# NP_001106688.1 – 60S ribosomal protein L7, Sus scrofa

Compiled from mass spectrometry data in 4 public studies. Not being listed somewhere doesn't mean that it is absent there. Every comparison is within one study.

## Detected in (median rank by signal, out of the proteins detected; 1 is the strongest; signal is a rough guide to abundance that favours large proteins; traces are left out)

  muscle satellite cells: rank 190 of 2700 (1 study)
  mandibular alveolar bone: rank 160 of 400 (1 study)
  skeletal muscle (thigh): rank 380 of 1700 (1 study)
  skeletal muscle (upper arm): rank 400 of 1600 (1 study)
  maxillary alveolar bone: rank 210 of 430 (1 study)
  skeletal muscle: rank 710 of 1800 (2 studies, 680 to 730)
  biceps femoris muscle: rank 600 of 910 (1 study)
  triceps brachii muscle: rank 650 of 950 (1 study)
  heart: rank 1100 of 1700 (1 study)